== C54D10.1 – glutathione S-transferase, Caenorhabditis elegans ==

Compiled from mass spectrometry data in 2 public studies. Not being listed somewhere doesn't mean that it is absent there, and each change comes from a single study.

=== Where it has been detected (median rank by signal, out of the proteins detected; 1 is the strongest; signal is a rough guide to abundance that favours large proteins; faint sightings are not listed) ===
* L4 larva  #2100 of 6000 (1 study)
* whole body  #2300 of 5800 (2 studies, 2200 to 2400)

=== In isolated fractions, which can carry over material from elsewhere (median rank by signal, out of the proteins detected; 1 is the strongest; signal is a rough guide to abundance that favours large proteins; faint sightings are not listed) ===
* L4 larva, mitochondria  #780 of 5900 (1 study)